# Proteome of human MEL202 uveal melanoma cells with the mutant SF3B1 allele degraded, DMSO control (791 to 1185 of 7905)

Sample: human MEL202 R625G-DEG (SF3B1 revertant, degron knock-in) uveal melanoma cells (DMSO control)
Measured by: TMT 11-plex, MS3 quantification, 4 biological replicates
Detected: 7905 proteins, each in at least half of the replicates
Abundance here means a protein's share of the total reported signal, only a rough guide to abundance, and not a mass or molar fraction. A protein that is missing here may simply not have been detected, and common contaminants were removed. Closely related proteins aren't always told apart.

| Gene name | Protein id | Description | Amount (ppm) |
| --- | --- | --- | --- |
| HNRNPD | Q14103 | Heterogeneous nuclear ribonucleoprotein D0 | 300 |
| NAP1L4 | Q99733 | Nucleosome assembly protein 1-like 4 | 300 |
| ANKFY1 | Q9P2R3 | Rabankyrin-5 | 300 |
| SUCLG2 | Q96I99 | Succinate--CoA ligase [GDP-forming] subunit beta, mitochondrial | 300 |
| DNAJA1 | P31689 | DnaJ homolog subfamily A member 1 | 300 |
| UGP2 | Q16851 | UTP--glucose-1-phosphate uridylyltransferase | 300 |
| NUDCD1 | Q96RS6 | NudC domain-containing protein 1 | 300 |
| PPFIBP1 | Q86W92 | Liprin-beta-1 | 300 |
| RPL31 | P62899 | Large ribosomal subunit protein eL31 | 300 |
| CUX1 | P39880 | Homeobox protein cut-like 1 | 300 |
| WASHC4 | Q2M389 | WASH complex subunit 4 | 300 |
| TCEA1 | P23193 | Transcription elongation factor A protein 1 | 300 |
| ANKHD1 | Q8IWZ3 | Ankyrin repeat and KH domain-containing protein 1 | 300 |
| RAB3GAP1 | Q15042 | Rab3 GTPase-activating protein catalytic subunit | 300 |
| PSMC1 | P62191 | 26S proteasome regulatory subunit 4 | 300 |
| DNAJA4 | Q8WW22 | DnaJ homolog subfamily A member 4 | 300 |
| RPS16 | P62249 | Small ribosomal subunit protein uS9 | 300 |
| MOV10 | Q9HCE1 | Helicase MOV-10 | 300 |
| RAB11A | P62491 | Ras-related protein Rab-11A | 300 |
| AP3D1 | O14617 | AP-3 complex subunit delta-1 | 300 |
| PIK3C2A | O00443 | Phosphatidylinositol 4-phosphate 3-kinase C2 domain-containing subunit alpha | 300 |
| GPD2 | P43304 | Glycerol-3-phosphate dehydrogenase, mitochondrial | 300 |
| ARFGEF1 | Q9Y6D6 | Brefeldin A-inhibited guanine nucleotide-exchange protein 1 | 300 |
| PUM1 | Q14671 | Pumilio homolog 1 | 300 |
| DNAAF5 | Q86Y56 | Dynein axonemal assembly factor 5 | 300 |
| CDK1 | P06493 | Cyclin-dependent kinase 1 | 300 |
| ACADVL | P49748 | Very long-chain specific acyl-CoA dehydrogenase, mitochondrial | 300 |
| HEXB | P07686 | Beta-hexosaminidase subunit beta | 300 |
| NKRF | O15226 | NF-kappa-B-repressing factor | 300 |
| VCPIP1 | Q96JH7 | Deubiquitinating protein VCPIP1 | 300 |
| EPS15L1 | Q9UBC2 | Epidermal growth factor receptor substrate 15-like 1 | 300 |
| POLR2B | P30876 | DNA-directed RNA polymerase II subunit RPB2 | 300 |
| SUCLA2 | Q9P2R7 | Succinate--CoA ligase [ADP-forming] subunit beta, mitochondrial | 300 |
| SLK | Q9H2G2 | STE20-like serine/threonine-protein kinase | 300 |
| NPLOC4 | Q8TAT6 | Nuclear protein localization protein 4 homolog | 300 |
| GLRX3 | O76003 | Glutaredoxin-3 | 300 |
| RPL18A | Q02543 | Large ribosomal subunit protein eL20 | 300 |
| PAFAH1B1 | P43034 | Platelet-activating factor acetylhydrolase IB subunit beta | 300 |
| RPL24 | P83731 | Large ribosomal subunit protein eL24 | 300 |
| SRPK2 | P78362 | SRSF protein kinase 2 | 300 |
| MTPN | P58546 | Myotrophin | 300 |
| GBF1 | Q92538 | Golgi-specific brefeldin A-resistance guanine nucleotide exchange factor 1 | 300 |
| SNX2 | O60749 | Sorting nexin-2 | 300 |
| EHD1 | Q9H4M9 | EH domain-containing protein 1 | 300 |
| NOMO2 | Q5JPE7 | BOS complex subunit NOMO2 | 290 |
| ANKRD44 | Q8N8A2 | Serine/threonine-protein phosphatase 6 regulatory ankyrin repeat subunit B | 290 |
| RBM14 | Q96PK6 | RNA-binding protein 14 | 290 |
| CNN3 | Q15417 | Calponin-3 | 290 |
| TRIP11 | Q15643 | Thyroid receptor-interacting protein 11 | 290 |
| CNDP2 | Q96KP4 | Cytosolic non-specific dipeptidase | 290 |
| RTF1 | Q92541 | RNA polymerase-associated protein RTF1 homolog | 290 |
| YTHDF2 | Q9Y5A9 | YTH domain-containing family protein 2 | 290 |
| GNAI2 | P04899 | Guanine nucleotide-binding protein G(i) subunit alpha-2 | 290 |
| EIF3H | O15372 | Eukaryotic translation initiation factor 3 subunit H | 290 |
| RBMX | P38159 | RNA-binding motif protein, X chromosome | 290 |
| SMS | P52788 | Spermine synthase | 290 |
| PCBP2 | Q15366 | Poly(rC)-binding protein 2 | 290 |
| PNPT1 | Q8TCS8 | Polyribonucleotide nucleotidyltransferase 1, mitochondrial | 290 |
| RPL28 | P46779 | Large ribosomal subunit protein eL28 | 290 |
| IDI1 | Q13907 | Isopentenyl-diphosphate Delta-isomerase 1 | 290 |
| HELLS | Q9NRZ9 | Lymphoid-specific helicase | 290 |
| SGTA | O43765 | Small glutamine-rich tetratricopeptide repeat-containing protein alpha | 290 |
| RPL10 | P27635 | Large ribosomal subunit protein uL16 | 290 |
| DIS3 | Q9Y2L1 | Exosome complex exonuclease RRP44 | 290 |
| ATP13A1 | Q9HD20 | Endoplasmic reticulum transmembrane helix translocase | 290 |
| PDHB | P11177 | Pyruvate dehydrogenase E1 component subunit beta, mitochondrial | 290 |
| DDOST | P39656 | Dolichyl-diphosphooligosaccharide--protein glycosyltransferase 48 kDa subunit | 290 |
| AFDN | P55196 | Afadin | 290 |
| STAG2 | Q8N3U4 | Cohesin subunit SA-2 | 290 |
| GYS1 | P13807 | Glycogen [starch] synthase, muscle | 290 |
| SRI | P30626 | Sorcin | 290 |
| SH3PXD2B | A1X283 | SH3 and PX domain-containing protein 2B | 290 |
| RBM26 | Q5T8P6 | RNA-binding protein 26 | 290 |
| NT5DC3 | Q86UY8 | 5'-nucleotidase domain-containing protein 3 | 290 |
| FKBP3 | Q00688 | Peptidyl-prolyl cis-trans isomerase FKBP3 | 290 |
| ARL8B | Q9NVJ2 | ADP-ribosylation factor-like protein 8B | 290 |
| WASHC2A | Q641Q2 | WASH complex subunit 2A | 290 |
| SWAP70 | Q9UH65 | Switch-associated protein 70 | 290 |
| RB1 | P06400 | Retinoblastoma-associated protein | 290 |
| CCDC47 | Q96A33 | PAT complex subunit CCDC47 | 290 |
| COX4I1 | P13073 | Cytochrome c oxidase subunit 4 isoform 1, mitochondrial | 290 |
| SEC16A | O15027 | Protein transport protein Sec16A | 290 |
| ADSS2 | P30520 | Adenylosuccinate synthetase isozyme 2 | 290 |
| RRP1B | Q14684 | Ribosomal RNA processing protein 1 homolog B | 290 |
| IK | Q13123 | Protein Red | 290 |
| DNAJB11 | Q9UBS4 | DnaJ homolog subfamily B member 11 | 280 |
| FAM120A | Q9NZB2 | Constitutive coactivator of PPAR-gamma-like protein 1 | 280 |
| HP1BP3 | Q5SSJ5 | Heterochromatin protein 1-binding protein 3 | 280 |
| RRM1 | P23921 | Ribonucleoside-diphosphate reductase large subunit | 280 |
| FANCI | Q9NVI1 | Fanconi anemia group I protein | 280 |
| HDGFL2 | Q7Z4V5 | Hepatoma-derived growth factor-related protein 2 | 280 |
| RPS24 | P62847 | Small ribosomal subunit protein eS24 | 280 |
| HTT | P42858 | Huntingtin | 280 |
| U2AF2 | P26368 | Splicing factor U2AF 65 kDa subunit | 280 |
| HECTD1 | Q9ULT8 | E3 ubiquitin-protein ligase HECTD1 | 280 |
| PTK2 | Q05397 | Focal adhesion kinase 1 | 280 |
| NUP160 | Q12769 | Nuclear pore complex protein Nup160 | 280 |
| RPS12 | P25398 | Small ribosomal subunit protein eS12 | 280 |
| CLASP1 | Q7Z460 | CLIP-associating protein 1 | 280 |
| OSBP | P22059 | Oxysterol-binding protein 1 | 280 |
| AP3B1 | O00203 | AP-3 complex subunit beta-1 | 280 |
| ASNS | P08243 | Asparagine synthetase [glutamine-hydrolyzing] | 280 |
| CTTN | Q14247 | Src substrate cortactin | 280 |
| RFC1 | P35251 | Replication factor C subunit 1 | 280 |
| HSD17B4 | P51659 | Peroxisomal multifunctional enzyme type 2 | 280 |
| LARP7 | Q4G0J3 | La-related protein 7 | 280 |
| COLGALT1 | Q8NBJ5 | Procollagen galactosyltransferase 1 | 280 |
| CLPX | O76031 | ATP-dependent clpX-like chaperone, mitochondrial | 280 |
| TJP1 | Q07157 | Tight junction protein 1 | 280 |
| GPNMB | Q14956 | Transmembrane glycoprotein NMB | 280 |
| EXOC8 | Q8IYI6 | Exocyst complex component 8 | 280 |
| CPSF6 | Q16630 | Cleavage and polyadenylation specificity factor subunit 6 | 280 |
| VPS26A | O75436 | Vacuolar protein sorting-associated protein 26A | 280 |
| EIF3J | O75822 | Eukaryotic translation initiation factor 3 subunit J | 270 |
| GFM1 | Q96RP9 | Elongation factor G, mitochondrial | 270 |
| SH3KBP1 | Q96B97 | SH3 domain-containing kinase-binding protein 1 | 270 |
| GRPEL1 | Q9HAV7 | GrpE protein homolog 1, mitochondrial | 270 |
| MRPL12 | P52815 | Large ribosomal subunit protein bL12m | 270 |
| RRP1 | P56182 | Ribosomal RNA processing protein 1 homolog A | 270 |
| UQCRC1 | P31930 | Cytochrome b-c1 complex subunit 1, mitochondrial | 270 |
| DHX29 | Q7Z478 | ATP-dependent RNA helicase DHX29 | 270 |
| RPS13 | P62277 | Small ribosomal subunit protein uS15 | 270 |
| BAG6 | P46379 | Large proline-rich protein BAG6 | 270 |
| GLS | O94925 | Glutaminase kidney isoform, mitochondrial | 270 |
| HMGN1 | P05114 | Non-histone chromosomal protein HMG-14 | 270 |
| DDX10 | Q13206 | Probable ATP-dependent RNA helicase DDX10 | 270 |
| SORD | Q00796 | Sorbitol dehydrogenase | 270 |
| ARMC9 | Q7Z3E5 | LisH domain-containing protein ARMC9 | 270 |
| CDK2 | P24941 | Cyclin-dependent kinase 2 | 270 |
| SYNM | O15061 | Synemin | 270 |
| LRBA | P50851 | Lipopolysaccharide-responsive and beige-like anchor protein | 270 |
| RBBP6 | Q7Z6E9 | E3 ubiquitin-protein ligase RBBP6 | 270 |
| SEC13 | P55735 | Protein SEC13 homolog | 270 |
| BYSL | Q13895 | Bystin | 270 |
| PGM1 | P36871 | Phosphoglucomutase-1 | 270 |
| WNK1 | Q9H4A3 | Serine/threonine-protein kinase WNK1 | 270 |
| RANBP1 | P43487 | Ran-specific GTPase-activating protein | 270 |
| SNX6 | Q9UNH7 | Sorting nexin-6 | 270 |
| PIR | O00625 | Pirin | 270 |
| USP5 | P45974 | Ubiquitin carboxyl-terminal hydrolase 5 | 270 |
| SOD1 | P00441 | Superoxide dismutase [Cu-Zn] | 270 |
| ASAH1 | Q13510 | Acid ceramidase | 270 |
| TACC1 | O75410 | Transforming acidic coiled-coil-containing protein 1 | 270 |
| AFG2A | Q8NB90 | ATPase family gene 2 protein homolog A | 270 |
| PSMA1 | P25786 | Proteasome subunit alpha type-1 | 270 |
| TRA2B | P62995 | Transformer-2 protein homolog beta | 270 |
| DHX37 | Q8IY37 | Probable ATP-dependent RNA helicase DHX37 | 270 |
| BMS1 | Q14692 | Ribosome biogenesis protein BMS1 homolog | 270 |
| RPL13A | P40429 | Large ribosomal subunit protein uL13 | 270 |
| DHX36 | Q9H2U1 | ATP-dependent DNA/RNA helicase DHX36 | 270 |
| NUP188 | Q5SRE5 | Nucleoporin NUP188 | 270 |
| STAU2 | Q9NUL3 | Double-stranded RNA-binding protein Staufen homolog 2 | 270 |
| AP1G1 | O43747 | AP-1 complex subunit gamma-1 | 270 |
| HGS | O14964 | Hepatocyte growth factor-regulated tyrosine kinase substrate | 260 |
| AQR | O60306 | RNA helicase aquarius | 260 |
| RECQL | P46063 | ATP-dependent DNA helicase Q1 | 260 |
| HNRNPH3 | P31942 | Heterogeneous nuclear ribonucleoprotein H3 | 260 |
| DAP3 | P51398 | Small ribosomal subunit protein mS29 | 260 |
| EXOC7 | Q9UPT5 | Exocyst complex component 7 | 260 |
| RPL11 | P62913 | Large ribosomal subunit protein uL5 | 260 |
| ATRX | P46100 | Transcriptional regulator ATRX | 260 |
| EIF2B1 | Q14232 | Translation initiation factor eIF2B subunit alpha | 260 |
| MRTO4 | Q9UKD2 | mRNA turnover protein 4 homolog | 260 |
| HK2 | P52789 | Hexokinase-2 | 260 |
| CHORDC1 | Q9UHD1 | Cysteine and histidine-rich domain-containing protein 1 | 260 |
| LYST | Q99698 | Lysosomal-trafficking regulator | 260 |
| SRP9 | P49458 | Signal recognition particle 9 kDa protein | 260 |
| BZW1 | Q7L1Q6 | eIF5-mimic protein 2 | 260 |
| PDXDC1 | Q6P996 | Pyridoxal-dependent decarboxylase domain-containing protein 1 | 260 |
| UBE4B | O95155 | Ubiquitin conjugation factor E4 B | 260 |
| CAPN1 | P07384 | Calpain-1 catalytic subunit | 260 |
| STAM | Q92783 | Signal transducing adapter molecule 1 | 260 |
| CYP51A1 | Q16850 | Lanosterol 14-alpha demethylase | 260 |
| TMED2 | Q15363 | Transmembrane emp24 domain-containing protein 2 | 260 |
| GNPDA1 | P46926 | Glucosamine-6-phosphate deaminase 1 | 260 |
| TMX3 | Q96JJ7 | Protein disulfide-isomerase TMX3 | 260 |
| APMAP | Q9HDC9 | Adipocyte plasma membrane-associated protein | 260 |
| GNL2 | Q13823 | Nucleolar GTP-binding protein 2 | 260 |
| RBM4 | Q9BWF3 | RNA-binding protein 4 | 260 |
| NUP214 | P35658 | Nuclear pore complex protein Nup214 | 260 |
| PARN | O95453 | Poly(A)-specific ribonuclease PARN | 260 |
| SUB1 | P53999 | Activated RNA polymerase II transcriptional coactivator p15 | 260 |
| MRPL44 | Q9H9J2 | Large ribosomal subunit protein mL44 | 260 |
| INPP4B | O15327 | Inositol polyphosphate 4-phosphatase type II | 260 |
| PRPF4 | O43172 | U4/U6 small nuclear ribonucleoprotein Prp4 | 260 |
| OGDH | Q02218 | 2-oxoglutarate dehydrogenase complex component E1 | 260 |
| SOS1 | Q07889 | Son of sevenless homolog 1 | 260 |
| CAT | P04040 | Catalase | 260 |
| SNX1 | Q13596 | Sorting nexin-1 | 260 |
| GLO1 | Q04760 | Lactoylglutathione lyase | 260 |
| ACTR1A | P61163 | Alpha-centractin | 260 |
| ERLIN2 | O94905 | Erlin-2 | 250 |
| COPG1 | Q9Y678 | Coatomer subunit gamma-1 | 250 |
| PDHA1 | P08559 | Pyruvate dehydrogenase E1 component subunit alpha, somatic form, mitochondrial | 250 |
| POLR3A | O14802 | DNA-directed RNA polymerase III subunit RPC1 | 250 |
| NCBP1 | Q09161 | Nuclear cap-binding protein subunit 1 | 250 |
| CARS1 | P49589 | Cysteine--tRNA ligase, cytoplasmic | 250 |
| MRE11 | P49959 | Double-strand break repair protein MRE11 | 250 |
| MCAM | P43121 | Cell surface glycoprotein MUC18 | 250 |
| MLEC | Q14165 | Malectin | 250 |
| CYRIB | Q9NUQ9 | CYFIP-related Rac1 interactor B | 250 |
| SH3BP4 | Q9P0V3 | SH3 domain-binding protein 4 | 250 |
| STK10 | O94804 | Serine/threonine-protein kinase 10 | 250 |
| NSD3 | Q9BZ95 | Histone-lysine N-methyltransferase NSD3 | 250 |
| INPPL1 | O15357 | Phosphatidylinositol 3,4,5-trisphosphate 5-phosphatase 2 | 250 |
| FERMT2 | Q96AC1 | Fermitin family homolog 2 | 250 |
| SACS | Q9NZJ4 | Sacsin | 250 |
| GTF3C4 | Q9UKN8 | General transcription factor 3C polypeptide 4 | 250 |
| ARID1A | O14497 | AT-rich interactive domain-containing protein 1A | 250 |
| EWSR1 | Q01844 | RNA-binding protein EWS | 250 |
| MAGED2 | Q9UNF1 | Melanoma-associated antigen D2 | 250 |
| HMGN5 | P82970 | High mobility group nucleosome-binding domain-containing protein 5 | 250 |
| SRSF3 | P84103 | Serine/arginine-rich splicing factor 3 | 250 |
| PRPF31 | Q8WWY3 | U4/U6 small nuclear ribonucleoprotein Prp31 | 250 |
| DNAJA2 | O60884 | DnaJ homolog subfamily A member 2 | 250 |
| PES1 | O00541 | Pescadillo homolog | 250 |
| NCAPG | Q9BPX3 | Condensin complex subunit 3 | 250 |
| SRP54 | P61011 | Signal recognition particle subunit SRP54 | 250 |
| BCLAF1 | Q9NYF8 | Bcl-2-associated transcription factor 1 | 250 |
| YWHAQ | P27348 | 14-3-3 protein theta | 250 |
| SACM1L | Q9NTJ5 | Phosphatidylinositol-3-phosphatase SAC1 | 250 |
| ATP2B1 | P20020 | Plasma membrane calcium-transporting ATPase 1 | 250 |
| NUFIP2 | Q7Z417 | FMR1-interacting protein NUFIP2 | 250 |
| PPAT | Q06203 | Amidophosphoribosyltransferase | 250 |
| KNTC1 | P50748 | Kinetochore-associated protein 1 | 250 |
| CHD3 | Q12873 | Chromodomain-helicase-DNA-binding protein 3 | 250 |
| NRDC | O43847 | Nardilysin | 250 |
| PLCG1 | P19174 | 1-phosphatidylinositol 4,5-bisphosphate phosphodiesterase gamma-1 | 250 |
| DDX6 | P26196 | Probable ATP-dependent RNA helicase DDX6 | 250 |
| TUBB | P07437 | Tubulin beta chain | 250 |
| ABCD3 | P28288 | ATP-binding cassette sub-family D member 3 | 250 |
| LIMA1 | Q9UHB6 | LIM domain and actin-binding protein 1 | 250 |
| PPIH | O43447 | Peptidyl-prolyl cis-trans isomerase H | 250 |
| PPIP5K2 | O43314 | Inositol hexakisphosphate and diphosphoinositol-pentakisphosphate kinase 2 | 250 |
| NCAPH | Q15003 | Condensin complex subunit 2 | 250 |
| SLTM | Q9NWH9 | SAFB-like transcription modulator | 250 |
| GRSF1 | Q12849 | G-rich sequence factor 1 | 250 |
| SEC23A | Q15436 | Protein transport protein Sec23A | 250 |
| PTPN1 | P18031 | Tyrosine-protein phosphatase non-receptor type 1 | 250 |
| GGCT | O75223 | Gamma-glutamylcyclotransferase | 250 |
| LSS | P48449 | Lanosterol synthase | 250 |
| CCDC88A | Q3V6T2 | Girdin | 250 |
| PITRM1 | Q5JRX3 | Presequence protease, mitochondrial | 250 |
| GNB2 | P62879 | Guanine nucleotide-binding protein G(I)/G(S)/G(T) subunit beta-2 | 250 |
| RALY | Q9UKM9 | RNA-binding protein Raly | 250 |
| DEK | P35659 | Protein DEK | 250 |
| PHF3 | Q92576 | PHD finger protein 3 | 250 |
| ALCAM | Q13740 | CD166 antigen | 250 |
| UQCRC2 | P22695 | Cytochrome b-c1 complex subunit 2, mitochondrial | 250 |
| TXNL1 | O43396 | Thioredoxin-like protein 1 | 250 |
| MMUT | P22033 | Methylmalonyl-CoA mutase, mitochondrial | 250 |
| GAPVD1 | Q14C86 | GTPase-activating protein and VPS9 domain-containing protein 1 | 250 |
| PIK3R4 | Q99570 | Phosphoinositide 3-kinase regulatory subunit 4 | 240 |
| UBE3A | Q05086 | Ubiquitin-protein ligase E3A | 240 |
| BRD4 | O60885 | Bromodomain-containing protein 4 | 240 |
| UAP1 | Q16222 | UDP-N-acetylhexosamine pyrophosphorylase | 240 |
| PSPC1 | Q8WXF1 | Paraspeckle component 1 | 240 |
| PLRG1 | O43660 | Pleiotropic regulator 1 | 240 |
| RBM6 | P78332 | RNA-binding protein 6 | 240 |
| SBNO1 | A3KN83 | Protein strawberry notch homolog 1 | 240 |
| COPS2 | P61201 | COP9 signalosome complex subunit 2 | 240 |
| CUL5 | Q93034 | Cullin-5 | 240 |
| POGZ | Q7Z3K3 | Pogo transposable element with ZNF domain | 240 |
| SIN3A | Q96ST3 | Paired amphipathic helix protein Sin3a | 240 |
| SCARB2 | Q14108 | Lysosome membrane protein 2 | 240 |
| UBA6 | A0AVT1 | Ubiquitin-like modifier-activating enzyme 6 | 240 |
| VPS4B | O75351 | Vacuolar protein sorting-associated protein 4B | 240 |
| WDR43 | Q15061 | WD repeat-containing protein 43 | 240 |
| SUGT1 | Q9Y2Z0 | Protein SGT1 homolog | 240 |
| UCHL5 | Q9Y5K5 | Ubiquitin carboxyl-terminal hydrolase isozyme L5 | 240 |
| PRRC2A | P48634 | Protein PRRC2A | 240 |
| ZFR | Q96KR1 | Zinc finger RNA-binding protein | 240 |
| RAD21 | O60216 | Double-strand-break repair protein rad21 homolog | 240 |
| NME1 | P15531 | Nucleoside diphosphate kinase A | 240 |
| SRSF9 | Q13242 | Serine/arginine-rich splicing factor 9 | 240 |
| ERBIN | Q96RT1 | Erbin | 240 |
| TBL2 | Q9Y4P3 | Transducin beta-like protein 2 | 240 |
| AP1B1 | Q10567 | AP-1 complex subunit beta-1 | 240 |
| BPNT1 | O95861 | 3'(2'),5'-bisphosphate nucleotidase 1 | 240 |
| POLA1 | P09884 | DNA polymerase alpha catalytic subunit | 240 |
| ZEB2 | O60315 | Zinc finger E-box-binding homeobox 2 | 240 |
| IPO9 | Q96P70 | Importin-9 | 240 |
| ACAD9 | Q9H845 | Complex I assembly factor ACAD9, mitochondrial | 240 |
| NUP54 | Q7Z3B4 | Nucleoporin p54 | 240 |
| RASAL2 | Q9UJF2 | Ras GTPase-activating protein nGAP | 240 |
| TARS2 | Q9BW92 | Threonine--tRNA ligase, mitochondrial | 240 |
| RPL27A | P46776 | Large ribosomal subunit protein uL15 | 240 |
| CTNNBL1 | Q8WYA6 | Beta-catenin-like protein 1 | 240 |
| ELAC2 | Q9BQ52 | Zinc phosphodiesterase ELAC protein 2 | 240 |
| DYNC1LI2 | O43237 | Cytoplasmic dynein 1 light intermediate chain 2 | 240 |
| CDK11B | P21127 | Cyclin-dependent kinase 11B | 240 |
| KRR1 | Q13601 | KRR1 small subunit processome component homolog | 240 |
| BIRC6 | Q9NR09 | Dual E2 ubiquitin-conjugating enzyme/E3 ubiquitin-protein ligase BIRC6 | 240 |
| POP1 | Q99575 | Ribonucleases P/MRP protein subunit POP1 | 240 |
| PCF11 | O94913 | Pre-mRNA cleavage complex 2 protein Pcf11 | 240 |
| ALDH1B1 | P30837 | Aldehyde dehydrogenase X, mitochondrial | 240 |
| FDPS | P14324 | Farnesyl pyrophosphate synthase | 240 |
| MAPRE1 | Q15691 | Microtubule-associated protein RP/EB family member 1 | 240 |
| PBDC1 | Q9BVG4 | Protein PBDC1 | 240 |
| OXCT1 | P55809 | Succinyl-CoA:3-ketoacid coenzyme A transferase 1, mitochondrial | 240 |
| CTR9 | Q6PD62 | RNA polymerase-associated protein CTR9 homolog | 240 |
| NOP16 | Q9Y3C1 | Nucleolar protein 16 | 240 |
| ELP1 | O95163 | Elongator complex protein 1 | 240 |
| EIF3F | O00303 | Eukaryotic translation initiation factor 3 subunit F | 240 |
| GSTM3 | P21266 | Glutathione S-transferase Mu 3 | 240 |
| SAMHD1 | Q9Y3Z3 | Deoxynucleoside triphosphate triphosphohydrolase SAMHD1 | 240 |
| YME1L1 | Q96TA2 | ATP-dependent zinc metalloprotease YME1L1 | 240 |
| CAP2 | P40123 | Adenylyl cyclase-associated protein 2 | 240 |
| SMG8 | Q8ND04 | Nonsense-mediated mRNA decay factor SMG8 | 240 |
| DIP2B | Q9P265 | Disco-interacting protein 2 homolog B | 240 |
| NOL11 | Q9H8H0 | Nucleolar protein 11 | 240 |
| CDC37 | Q16543 | Hsp90 co-chaperone Cdc37 | 240 |
| CCDC86 | Q9H6F5 | Coiled-coil domain-containing protein 86 | 240 |
| WDR36 | Q8NI36 | WD repeat-containing protein 36 | 240 |
| TFG | Q92734 | Protein TFG | 230 |
| SH3PXD2A | Q5TCZ1 | SH3 and PX domain-containing protein 2A | 230 |
| H0YHG0 | H0YHG0 | DnaJ homolog subfamily C member 14 | 230 |
| NIPBL | Q6KC79 | Nipped-B-like protein | 230 |
| GSN | P06396 | Gelsolin | 230 |
| FAM50A | Q14320 | Protein FAM50A | 230 |
| AHCYL1 | O43865 | S-adenosylhomocysteine hydrolase-like protein 1 | 230 |
| PAPSS1 | O43252 | Bifunctional 3'-phosphoadenosine 5'-phosphosulfate synthase 1 | 230 |
| PALLD | Q8WX93 | Palladin | 230 |
| MRPL15 | Q9P015 | Large ribosomal subunit protein uL15m | 230 |
| P2RX7 | Q99572 | P2X purinoceptor 7 | 230 |
| TMEM43 | Q9BTV4 | Transmembrane protein 43 | 230 |
| TSG101 | Q99816 | Tumor susceptibility gene 101 protein | 230 |
| ASH2L | Q9UBL3 | Set1/Ash2 histone methyltransferase complex subunit ASH2 | 230 |
| RPL15 | P61313 | Large ribosomal subunit protein eL15 | 230 |
| ARHGAP1 | Q07960 | Rho GTPase-activating protein 1 | 230 |
| PSMA5 | P28066 | Proteasome subunit alpha type-5 | 230 |
| PRKCA | P17252 | Protein kinase C alpha type | 230 |
| STAU1 | O95793 | Double-stranded RNA-binding protein Staufen homolog 1 | 230 |
| GSTK1 | Q9Y2Q3 | Glutathione S-transferase kappa 1 | 230 |
| SLIRP | Q9GZT3 | SRA stem-loop-interacting RNA-binding protein, mitochondrial | 230 |
| RBM12 | Q9NTZ6 | RNA-binding protein 12 | 230 |
| PRDX5 | P30044 | Peroxiredoxin-5, mitochondrial | 230 |
| H2BC21 | Q16778 | Histone H2B type 2-E | 230 |
| CDC73 | Q6P1J9 | Parafibromin | 230 |
| PPP2R2A | P63151 | Serine/threonine-protein phosphatase 2A 55 kDa regulatory subunit B alpha isoform | 230 |
| USP15 | Q9Y4E8 | Ubiquitin carboxyl-terminal hydrolase 15 | 230 |
| G6PD | P11413 | Glucose-6-phosphate 1-dehydrogenase | 230 |
| WDHD1 | O75717 | WD repeat and HMG-box DNA-binding protein 1 | 230 |
| CAPZA1 | P52907 | F-actin-capping protein subunit alpha-1 | 230 |
| SCRN1 | Q12765 | Secernin-1 | 230 |
| MCM5 | P33992 | DNA replication licensing factor MCM5 | 230 |
| ESD | P10768 | S-formylglutathione hydrolase | 230 |
| VAPA | Q9P0L0 | Vesicle-associated membrane protein-associated protein A | 230 |
| CYB5R3 | P00387 | NADH-cytochrome b5 reductase 3 | 230 |
| GCC2 | Q8IWJ2 | GRIP and coiled-coil domain-containing protein 2 | 230 |
| CIRBP | Q14011 | Cold-inducible RNA-binding protein | 230 |
| ABCC1 | P33527 | Multidrug resistance-associated protein 1 | 230 |
| RAP1GDS1 | P52306 | Rap1 GTPase-GDP dissociation stimulator 1 | 230 |
| UBE2N | P61088 | Ubiquitin-conjugating enzyme E2 N | 230 |
| LIG3 | P49916 | DNA ligase 3 | 230 |
| CIAPIN1 | Q6FI81 | Anamorsin | 230 |
| RDX | P35241 | Radixin | 230 |
| PALM2AKAP2 | Q9Y2D5 | PALM2-AKAP2 fusion protein | 230 |
| ANKRD17 | O75179 | Ankyrin repeat domain-containing protein 17 | 230 |
| ZMYM4 | Q5VZL5 | Zinc finger MYM-type protein 4 | 230 |
| NDUFV1 | P49821 | NADH dehydrogenase [ubiquinone] flavoprotein 1, mitochondrial | 230 |
| EIF3G | O75821 | Eukaryotic translation initiation factor 3 subunit G | 230 |
| ATP5PF | P18859 | ATP synthase peripheral stalk subunit F6, mitochondrial | 230 |
| ACTR2 | P61160 | Actin-related protein 2 | 230 |
| FKBP5 | Q13451 | Peptidyl-prolyl cis-trans isomerase FKBP5 | 230 |
| UHRF1 | Q96T88 | E3 ubiquitin-protein ligase UHRF1 | 230 |
| SDAD1 | Q9NVU7 | Protein SDA1 homolog | 220 |
| RAB6A | P20340 | Ras-related protein Rab-6A | 220 |
| RBM12B | Q8IXT5 | RNA-binding protein 12B | 220 |
| TSN | Q15631 | Translin | 220 |
| NEMF | O60524 | Ribosome quality control complex subunit NEMF | 220 |
| NUP210 | Q8TEM1 | Nuclear pore membrane glycoprotein 210 | 220 |
| TEX10 | Q9NXF1 | Testis-expressed protein 10 | 220 |
| DDX50 | Q9BQ39 | ATP-dependent RNA helicase DDX50 | 220 |
| EIF2AK2 | P19525 | Interferon-induced, double-stranded RNA-activated protein kinase | 220 |
| SMARCE1 | Q969G3 | SWI/SNF-related matrix-associated actin-dependent regulator of chromatin subfamily E member 1 | 220 |
| PTPN23 | Q9H3S7 | Tyrosine-protein phosphatase non-receptor type 23 | 220 |
| HMGB2 | P26583 | High mobility group protein B2 | 220 |
| THUMPD1 | Q9NXG2 | THUMP domain-containing protein 1 | 220 |
| ASAP1 | Q9ULH1 | Arf-GAP with SH3 domain, ANK repeat and PH domain-containing protein 1 | 220 |
| ATP2B4 | P23634 | Plasma membrane calcium-transporting ATPase 4 | 220 |
| SDF4 | Q9BRK5 | 45 kDa calcium-binding protein | 220 |
| PGM3 | O95394 | Phosphoacetylglucosamine mutase | 220 |
| TWF2 | Q6IBS0 | Twinfilin-2 | 220 |
| ROCK1 | Q13464 | Rho-associated protein kinase 1 | 220 |
| NSFL1C | Q9UNZ2 | NSFL1 cofactor p47 | 220 |
| ZFYVE16 | Q7Z3T8 | Zinc finger FYVE domain-containing protein 16 | 220 |
| MAT2B | Q9NZL9 | Methionine adenosyltransferase 2 subunit beta | 220 |
| CAMSAP2 | Q08AD1 | Calmodulin-regulated spectrin-associated protein 2 | 220 |
| GPKOW | Q92917 | G-patch domain and KOW motifs-containing protein | 220 |
| ECHS1 | P30084 | Enoyl-CoA hydratase, mitochondrial | 220 |
| MTCL2 | O94964 | Microtubule cross-linking factor 2 | 220 |
| BTAF1 | O14981 | TATA-binding protein-associated factor 172 | 220 |
| EDF1 | O60869 | Endothelial differentiation-related factor 1 | 220 |
| AGPS | O00116 | Alkyldihydroxyacetonephosphate synthase, peroxisomal | 220 |